## Felis catus RAP1A – small monomeric GTPase

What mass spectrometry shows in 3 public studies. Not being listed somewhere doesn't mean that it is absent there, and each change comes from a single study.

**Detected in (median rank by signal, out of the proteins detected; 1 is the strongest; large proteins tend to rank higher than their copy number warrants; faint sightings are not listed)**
blood serum  #140 of 1600 (1 study)
brain  #590 of 1300 (1 study)
renal cortex  #1500 of 2600 (1 study)
renal medulla  #1600 of 2400 (1 study)